# PF3D7_0617000 Mitochondrial import receptor subunit TOM40, putative, Plasmodium falciparum

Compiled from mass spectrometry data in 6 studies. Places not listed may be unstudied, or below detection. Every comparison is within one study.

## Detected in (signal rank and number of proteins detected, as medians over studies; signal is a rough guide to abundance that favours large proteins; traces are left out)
* gametocytes [rank 390 of 4300 (1 study)]
* asexual blood stage (Plasmodium falciparum with Homo sapiens) [rank 620 of 5900 (1 study)]
* cultured cells [rank 670 of 3800 (2 studies, 540 to 810)]
* stage V gametocytes [rank 930 of 2300 (1 study)]
* cultured cells (Plasmodium falciparum with Homo sapiens) [rank 1600 of 2500 (1 study)]

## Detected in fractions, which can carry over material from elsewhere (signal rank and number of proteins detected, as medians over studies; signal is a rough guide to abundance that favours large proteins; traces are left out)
* gametocytes, 35-45% sucrose fraction [rank 290 of 1700 (1 study)]
* gametocytes, 45-60% sucrose fraction [rank 390 of 1700 (1 study)]